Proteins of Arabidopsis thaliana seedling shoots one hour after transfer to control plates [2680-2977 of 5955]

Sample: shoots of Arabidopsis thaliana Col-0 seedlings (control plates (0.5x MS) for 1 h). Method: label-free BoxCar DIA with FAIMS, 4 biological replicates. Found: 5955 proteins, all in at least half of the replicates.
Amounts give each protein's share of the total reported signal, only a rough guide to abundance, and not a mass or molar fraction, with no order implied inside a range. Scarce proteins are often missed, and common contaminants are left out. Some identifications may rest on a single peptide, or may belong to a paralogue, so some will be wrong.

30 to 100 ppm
- ABCB2 (ABC transporter B family member 2)
- ABCC1 (ABC transporter C family member 1)
- ABCC14 (ABC transporter C family member 14)
- ABCD1 (ABC transporter D family member 1)
- ACA2 (Calcium-transporting ATPase 2, plasma membrane-type)
- ADH1 (Alcohol dehydrogenase class-P)
- AHB2 (Anaerobic nitrite reductase AHB2)
- ALY3 (THO complex subunit 4C)
- AMPD (AMP deaminase)
- AOC4 (Allene oxide cyclase 4, chloroplastic)
- ARAC4/ARAC5/ARAC3 (Rac-like GTP-binding protein ARAC4)
- ARC6 (Protein ACCUMULATION AND REPLICATION OF CHLOROPLASTS 6, chloroplastic)
- At1g06550 (3-hydroxyisobutyryl-CoA hydrolase-like protein 5)
- At1g07700 (Thioredoxin-like 4, chloroplastic)
- AT1G20220.1 (Alba DNA/RNA-binding protein)
- AT1G21080 (DNAJ heat shock N-terminal domain-containing protein)
- AT1G22510 (E3 ubiquitin-protein ligase RNF170-like protein (DUF 1232))
- AT1G27430 (GYF domain-containing protein)
- At1g30720 (Berberine bridge enzyme-like 10)
- AT1G33490 (E3 ubiquitin-protein ligase)
- At1g50920 (Nucleolar GTP-binding protein 1)
- At1g56580 (plant/protein (Protein of unknown function%2C DUF538))
- At1g60070 (AP-1 complex subunit gamma-2)
- At1g60420 (Probable nucleoredoxin 1)
- At1g67680 (SRP72 RNA-binding domain-containing protein)
- At1g69460 (Transmembrane emp24 domain-containing protein p24delta10)
- AT1G71920.1 (HISTIDINE BIOSYNTHESIS 6B)
- AT1G78150 (N-lysine methyltransferase)
- At1g78200 (Probable protein phosphatase 2C 17)
- At2g17033 (Pentatricopeptide repeat-containing protein At2g17033)
- At2g18110 (Elongation factor 1-delta 2)
- At2g18330 (AAA-type ATPase family protein)
- At2g33590 (NAD(P)-binding Rossmann-fold superfamily protein)
- At2g34585 (transmembrane protein)
- At2g34810 (Berberine bridge enzyme-like 16)
- At2g37500 (Arginine biosynthesis bifunctional protein ArgJ, chloroplastic)
- At2g37690 (phosphoribosylaminoimidazole carboxylase%2C putative / AIR carboxylase)
- At2g43590 (Endochitinase At2g43590)
- AT3G04260.1 (plastid transcriptionally active 3)
- AT3G12080 (GTP-binding family protein)
- At3g16850 (Pectin lyase-like superfamily protein)
- At3g17930 (transmembrane protein)
- AT3G18430 (Calcium-binding EF-hand family protein)
- AT3G25150 (Nuclear transport factor 2 (NTF2) family protein with RNA binding (RRM-RBD-RNP motifs) domain-containing protein)
- AT3G44620 (protein-tyrosine phosphatase)
- At3g51250 (Senescence/dehydration-associated protein At3g51250)
- At3g51510 (transmembrane protein)
- AT3G56430.1 (import inner membrane translocase subunit)
- At3g61770 (Acid phosphatase/vanadium-dependent haloperoxidase-related protein)
- AT3G62010 (metal ion-binding protein)
- At4g01410 (Late embryogenesis abundant (LEA) hydroxyproline-rich glycoprotein family)
- At4g01883 (Polyketide cyclase / dehydrase and lipid transport protein)
- AT4G04320 (malonyl-CoA decarboxylase family protein)
- AT4G12320.1 (cytochrome P450%2C family 706%2C subfamily A%2C polypeptide 6)
- At4g13360 (3-hydroxyisobutyryl-CoA hydrolase-like protein 3, mitochondrial)
- AT4G17720.1 (RNA-binding (RRM/RBD/RNP motifs) family protein)
- At4g18440 (L-Aspartase-like family protein)
- At4g22440 (Uncharacterized protein)
- At4g27120 (DDRGK domain-containing protein 1)
- AT4G28760 (methyl-coenzyme M reductase II subunit gamma%2C putative (DUF3741))
- At4g28780 (GDSL esterase/lipase At4g28780)
- At4g29710 (Alkaline-phosphatase-like family protein)
- At4g34290 (SWIB/MDM2 domain superfamily protein)
- At4g35850 (Pentatricopeptide repeat-containing protein At4g35850, mitochondrial)
- AT4G38550 (phospholipase-like protein (PEARLI 4) family protein)
- AT4G39960.1 (Molecular chaperone Hsp40/DnaJ family protein)
- AT5G04420 (Galactose oxidase/kelch repeat superfamily protein)
- AT5G11720.1 (Glycosyl hydrolases family 31 protein)
- At5g12940 (Leucine-rich repeat (LRR) family protein)
- At5g13720 (Uncharacterized protein At5g13720)
- AT5G14030.1 (translocon-associated protein beta (TRAPB) family protein)
- At5g20660 (Zn-dependent exopeptidases superfamily protein)
- At5g22580 (Stress-response A/B barrel domain-containing protein At5g22580)
- AT5G24260 (prolyl oligopeptidase family protein)
- At5g24710 (Transducin/WD40 repeat-like superfamily protein)
- AT5G27290 (stress regulated protein)
- At5g28740 (Tetratricopeptide repeat (TPR)-like superfamily protein)
- At5g38640 (NagB/RpiA/CoA transferase-like superfamily protein)
- At5g40190 (RNA ligase/cyclic nucleotide phosphodiesterase family protein)
- AT5G44730 (Haloacid dehalogenase-like hydrolase (HAD) superfamily protein)
- At5g46580 (Pentatricopeptide repeat-containing protein At5g46580, chloroplastic)
- AT5G48220 (Aldolase-type TIM barrel family protein)
- AT5G48370 (Thioesterase/thiol ester dehydrase-isomerase superfamily protein)
- At5g58110 (chaperone binding / ATPase activator)
- AT5G59480 (Haloacid dehalogenase-like hydrolase (HAD) superfamily protein)
- At5g66090 (cell wall integrity/stress response component)
- At5g67150 (HXXXD-type acyl-transferase family protein)
- BAM1 (Beta-amylase 1, chloroplastic)
- BGAL4 (Beta-galactosidase 4)
- BIR2 (Inactive LRR receptor-like serine/threonine-protein kinase BIR2)
- BOLA1 (Protein BOLA1, chloroplastic)
- BSL3 (Serine/threonine-protein phosphatase BSL3)
- CDI (Protein CDI)
- CHLI2 (Magnesium-chelatase subunit ChlI-2, chloroplastic)
- CID7 (Polyadenylate-binding protein-interacting protein 7)
- CIP1 (COP1-interactive protein 1)
- CIPK26 (CBL-interacting serine/threonine-protein kinase 26)
- CLPD (Chaperone protein ClpD, chloroplastic)
- CML27 (Probable calcium-binding protein CML27)
- CNGC3 (Probable cyclic nucleotide-gated ion channel 3)
- COPT5 (Copper transporter 5)
- CPSF73-I (Cleavage and polyadenylation specificity factor subunit 3-I)
- CRA1 (12S seed storage protein CRA1)
- CRR42 (Protein CHLORORESPIRATORY REDUCTION 42, chloroplastic)
- CSP1 (Cold shock protein 1)
- CSP3 (Cold shock domain-containing protein 3)
- CTPA2 (Carboxyl-terminal-processing peptidase 2, chloroplastic)
- CYP79F1 (Dihomomethionine N-hydroxylase)
- DLD (D-lactate dehydrogenase [cytochrome], mitochondrial)
- DUT (Deoxyuridine 5'-triphosphate nucleotidohydrolase)
- EGY3 (Probable zinc metallopeptidase EGY3, chloroplastic)
- EMB3004 (Bifunctional 3-dehydroquinate dehydratase/shikimate dehydrogenase, chloroplastic)
- ENP1 (Bystin)
- EXL1 (Protein EXORDIUM-like 1)
- EXPA5 (Expansin-A5)
- FAX3 (Protein FATTY ACID EXPORT 3, chloroplastic)
- FKBP20-2 (Peptidyl-prolyl cis-trans isomerase FKBP20-2, chloroplastic)
- FLK (Flowering locus K homology domain)
- FTSHI1 (Probable inactive ATP-dependent zinc metalloprotease FTSHI 1, chloroplastic)
- GAMMACA1 (Gamma carbonic anhydrase 1, mitochondrial)
- GAMMACA2 (Gamma carbonic anhydrase 2, mitochondrial)
- GAPCP1 (Glyceraldehyde-3-phosphate dehydrogenase GAPCP1, chloroplastic)
- GB1 (Guanine nucleotide-binding protein subunit beta)
- GC6 (Golgin candidate 6)
- GCP2 (Gamma-tubulin complex component 2)
- GPP2 ((DL)-glycerol-3-phosphatase 2)
- GRV2 (DnaJ homolog subfamily C GRV2)
- GRXS14 (Monothiol glutaredoxin-S14, chloroplastic)
- GRXS17 (Monothiol glutaredoxin-S17)
- GSH2 (Glutathione synthetase, chloroplastic)
- GSTU16 (Glutathione S-transferase U16)
- GSTU18 (Glutathione S-transferase U18)
- HIPP26 (Heavy metal-associated isoprenylated plant protein 26)
- HXK2 (Hexokinase-2)
- ILL4 (IAA-amino acid hydrolase ILR1-like 4)
- IOS1 (LRR receptor-like serine/threonine-protein kinase IOS1)
- KEA2 (K(+) efflux antiporter 2, chloroplastic)
- LEA14 (Probable desiccation-related protein LEA14)
- LOG7 (Cytokinin riboside 5'-monophosphate phosphoribohydrolase LOG7)
- LSF1 (Phosphoglucan phosphatase LSF1, chloroplastic)
- LTD (Protein LHCP TRANSLOCATION DEFECT)
- LYK4 (LysM domain receptor-like kinase 4)
- MENB (1,4-dihydroxy-2-naphthoyl-CoA synthase, peroxisomal)
- MIRO3 (Mitochondrial Rho GTPase 3)
- MSRA3 (Peptide methionine sulfoxide reductase A3)
- MTN1 (5'-methylthioadenosine nucleosidase)
- NADP-ME4 (NADP-dependent malic enzyme 4, chloroplastic)
- ndhJ (NAD(P)H-quinone oxidoreductase subunit J, chloroplastic)
- ndhM (NAD(P)H-quinone oxidoreductase subunit M, chloroplastic)
- NIFU1 (NifU-like protein 1, chloroplastic)
- NIFU4 (NifU-like protein 4, mitochondrial)
- NLP2 (Deaminated glutathione amidase, chloroplastic/cytosolic)
- NRPB3 (DNA-directed RNA polymerases II, IV and V subunit 3)
- NTF2A (Nuclear transport factor 2A)
- NUDT15 (Nudix hydrolase 15, mitochondrial)
- NUP50A (Nuclear pore complex protein NUP50A)
- OEP61 (Outer envelope protein 61)
- PAB (Protein IN CHLOROPLAST ATPASE BIOGENESIS, chloroplastic)
- PAO5 (Probable polyamine oxidase 5)
- PATROL1 (Protein unc-13 homolog)
- PER47 (Peroxidase 47)
- PGM1 (2,3-bisphosphoglycerate-independent phosphoglycerate mutase 1)
- PIRL4 (Plant intracellular Ras-group-related LRR protein 4)
- PLSP1 (Chloroplast processing peptidase)
- PMRT15 (Protein arginine N-methyltransferase 1.5)
- PP2AB1 (Serine/threonine protein phosphatase 2A 55 kDa regulatory subunit B alpha isoform)
- PPC3-1.2 (Probable protein phosphatase 2C 20)
- PPC6-1 (Probable protein phosphatase 2C 33)
- PPD1 (PsbP domain-containing protein 1, chloroplastic)
- PRP19A (Pre-mRNA-processing factor 19 homolog 1)
- PSRP6 (Large ribosomal subunit protein cL38)
- PTAC12 (Protein PLASTID TRANSCRIPTIONALLY ACTIVE 12, chloroplastic)
- PUX4 (Plant UBX domain-containing protein 4)
- PYD1 (Dihydropyrimidine dehydrogenase (NADP(+)), chloroplastic)
- RABA5B (Ras-related protein RABA5b)
- RABD2B (Ras-related protein RABD2b)
- RANBP1B (Ran-binding protein 1 homolog b)
- RANGAP1 (RAN GTPase-activating protein 1)
- RBP45C (Polyadenylate-binding protein RBP45C)
- RER6 (Protein RETICULATA-RELATED 6, chloroplastic)
- RFS5 (Probable galactinol--sucrose galactosyltransferase 5)
- RPI4 (Probable ribose-5-phosphate isomerase 4, chloroplastic)
- rpl22 (Large ribosomal subunit protein uL22c)
- RPL28 (Large ribosomal subunit protein bL28c)
- RPL39B (Large ribosomal subunit protein eL39y)
- RPN13 (26S proteasome regulatory subunit RPN13)
- RPN5A (26S proteasome non-ATPase regulatory subunit 12 homolog A)
- rpoB (DNA-directed RNA polymerase subunit beta)
- RPS12C (Small ribosomal subunit protein eS12y)
- RPS17B (Small ribosomal subunit protein eS17y)
- RPS6 (Small ribosomal subunit protein bS6c)
- SAG13 (Senescence-associated protein 13)
- SAMC1 (S-adenosylmethionine carrier 1, chloroplastic/mitochondrial)
- SCL30A (Serine/arginine-rich SC35-like splicing factor SCL30A)
- SEC23E (Protein transport protein SEC23 E)
- SEC3A (Exocyst complex component SEC3A)
- SH3P3 (SH3 domain-containing protein 3)
- STP13 (Sugar transport protein 13)
- SYT5 (Synaptotagmin-5)
- TH1 (Thiamine biosynthetic bifunctional enzyme TH1, chloroplastic)
- TIC40 (Protein TIC 40, chloroplastic)
- TIF3D1 (Eukaryotic translation initiation factor 3 subunit D)
- TIF4A-3 (Eukaryotic initiation factor 4A-3)
- TTM3 (Triphosphate tunnel metalloenzyme 3)
- UAH (Ureidoglycolate hydrolase)
- UCH1 (Ubiquitin carboxyl-terminal hydrolase)
- UGT71C4 (Flavonol 3-O-glucosyltransferase UGT71C4)
- UGT80A2 (Sterol 3-beta-glucosyltransferase UGT80A2)
- UGT85A1 (UDP-glycosyltransferase 85A1)
- UPF2 (Regulator of nonsense transcripts UPF2)
- UPL1 (E3 ubiquitin-protein ligase UPL1)
- UREG (Urease accessory protein G)
- VPS18 (Vacuolar sorting protein 18)
- VPS26A (Vacuolar protein sorting-associated protein 26A)
- VTE6 (Protein VTE6, chloroplastic)
- XDH1 (Xanthine dehydrogenase 1)

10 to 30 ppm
- ACX2 (Acyl-coenzyme A oxidase 2, peroxisomal)
- ALDH6B2 (Methylmalonate-semialdehyde dehydrogenase [acylating], mitochondrial)
- AOX1A (Ubiquinol oxidase 1a, mitochondrial)
- AP4M (AP-4 complex subunit mu)
- ARAC1/ARAC6 (Rac-like GTP-binding protein ARAC1)
- ARD3/ARD2 (Acireductone dioxygenase 3)
- AT1G54090.1 (exocyst subunit exo70 family protein D2)
- At1g56110 (NOP56-like pre RNA processing ribonucleoprotein)
- At1g63610 (Uncharacterized protein)
- At1g63660 (GMP synthase (glutamine-hydrolyzing)%2C putative / glutamine amidotransferase)
- AT2G14835 (RING/U-box superfamily protein)
- At2g25280 (AmmeMemoRadiSam system protein B)
- AT2G25670 ((thale cress) hypothetical protein)
- At2g43945 (Cysteine sulfinate desulfinase/cysteine desulfurase and related enzymes)
- At2g47970 (NPL4-like protein 2)
- AT3G07170 (Sterile alpha motif (SAM) domain-containing protein)
- AT3G11780 (MD-2-related lipid recognition domain-containing protein / ML domain-containing protein)
- At3g46220 (E3 UFM1-protein ligase 1 homolog)
- At3g50270 (HXXXD-type acyl-transferase family protein)
- At3g63540 (Thylakoid lumenal 19 kDa protein, chloroplastic)
- At4g03150 (plant/protein)
- At4g12590 (ER membrane protein complex subunit-like protein (Protein of unknown function DUF106%2C transmembrane))
- At4g32900 (Peptidyl-tRNA hydrolase II (PTH2) family protein)
- At4g39280 (Phenylalanine--tRNA ligase alpha subunit, cytoplasmic)
- At5g08650 (Translation factor GUF1 homolog, chloroplastic)
- AT5G42220 (Ubiquitin-like superfamily protein)
- At5g65950 (trafficking protein particle complex subunit-like protein)
- BGLU16 (Beta-glucosidase 16)
- BRR2A (DExH-box ATP-dependent RNA helicase DExH12)
- CBR2 (NADH-cytochrome b5 reductase-like protein)
- CBSDUF1 (DUF21 domain-containing protein At4g14240)
- CESA3 (Cellulose synthase A catalytic subunit 3 [UDP-forming])
- CIPK23 (CBL-interacting serine/threonine-protein kinase 23)
- CLC-B (Chloride channel protein CLC-b)
- CSN6A (COP9 signalosome complex subunit 6a)
- CSY3 (Citrate synthase 3, peroxisomal)
- CXE5 (Probable carboxylesterase 5)
- CYP18-1 (Peptidyl-prolyl cis-trans isomerase CYP18-1)
- CYP71B2 (Cytochrome P450 71B2)
- CYP89A2 (Cytochrome P450 89A2)
- DCP5 (Protein decapping 5)
- DER2.2 (Derlin-2.2)
- ECI2 (Enoyl-CoA delta isomerase 2, peroxisomal)
- GLCNAC1PUT2 (UDP-N-acetylglucosamine diphosphorylase 2)
- GRXS9 (Monothiol glutaredoxin-S9)
- HIRD11 (Dehydrin HIRD11)
- HSK (Homoserine kinase)
- KIN7K (Kinesin-like protein KIN-7K, chloroplastic)
- LPP2/LPP3 (Lipid phosphate phosphatase 2)
- LYM2 (LysM domain-containing GPI-anchored protein 2)
- MLO1 (MLO-like protein 1)
- NPF5.15 (Protein NRT1/ PTR FAMILY 5.15)
- NUA (Nuclear-pore anchor)
- NUDT1 (Nudix hydrolase 1)
- PER17 (Peroxidase 17)
- PEX22 (Peroxisome biogenesis protein 22)
- PIR (Protein PIR)
- PIRL9 (Plant intracellular Ras-group-related LRR protein 9)
- PK (Pyridoxal kinase)
- PRS1 (Ribose-phosphate pyrophosphokinase 1, chloroplastic)
- PTAC6 (PLASTID TRANSCRIPTIONALLY ACTIVE protein 6, chloroplastic)
- PYD2 (Dihydropyrimidinase)
- PYR1 (Abscisic acid receptor PYR1)
- QQT2 (GPN-loop GTPase QQT2)
- RABA2A (Ras-related protein RABA2a)
- RBP47A (Polyadenylate-binding protein RBP47A)
- RPS14B (Small ribosomal subunit protein uS11y)
- RPS9C (Small ribosomal subunit protein uS4y)
- SCPL35 (Serine carboxypeptidase-like 35)
- SF1 (Splicing factor-like protein 1)
- SLY1 (SEC1 family transport protein SLY1)
- SOT12 (Cytosolic sulfotransferase 12)
- SRF6 (Protein STRUBBELIG-RECEPTOR FAMILY 6)
- SSL10 (Protein STRICTOSIDINE SYNTHASE-LIKE 10)
- SYNC3 (Asparagine--tRNA ligase, cytoplasmic 3)
- TET3 (Tetraspanin-3)
- TH2 (Bifunctional TH2 protein, mitochondrial)
- TPS8 (Probable alpha,alpha-trehalose-phosphate synthase [UDP-forming] 8)
- UBA2A (UBP1-associated protein 2A)
- UKL1 (Uridine/cytidine kinase UKL1, chloroplastic)
- VIK (Serine/threonine-protein kinase VIK)
- VPS35A (Vacuolar protein sorting-associated protein 35A)